Os05g0501700, Os05g0501700 protein in Oryza sativa

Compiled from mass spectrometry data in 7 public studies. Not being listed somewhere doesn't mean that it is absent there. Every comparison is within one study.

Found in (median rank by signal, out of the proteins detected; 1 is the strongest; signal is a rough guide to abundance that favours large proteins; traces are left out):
cultured cells  #190 of 1900 (1 study)
seed  #930 of 6000 (1 study)
shoot (Oryza sativa with Rhizoctonia solani)  #1000 of 4300 (1 study)
shoot  #1200 of 4300 (1 study)
leaf  #1800 of 7700 (4 studies, 1200 to 2700)
seedling  #1500 of 4200 (1 study)

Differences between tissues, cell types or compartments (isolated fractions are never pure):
Oryza sativa; seed vs leaf: 1.8× higher (n=3)